## Arabidopsis thaliana TIFY8, Protein TIFY 8

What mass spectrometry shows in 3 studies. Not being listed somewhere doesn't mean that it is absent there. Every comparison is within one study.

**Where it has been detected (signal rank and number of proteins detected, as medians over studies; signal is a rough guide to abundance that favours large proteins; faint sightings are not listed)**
- whole plant — rank 3300 of 10000 (1 study)

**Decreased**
- ciaf1-1 mutant vs wild type Col-0 [leaves of mature rosette of Arabidopsis thaliana]: 1.7-fold (n=2)

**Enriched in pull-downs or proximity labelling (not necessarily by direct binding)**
- AP1 pull-down vs YFP alone [GFP-trap pull-downs from nuclei of Arabidopsis thaliana shoot tissue]: quantified only in AP1 bait (n=3)
- CHR4 pull-down vs YFP alone [GFP-trap pull-downs from nuclei of Arabidopsis thaliana shoot tissue]: 6.9-fold (n=3)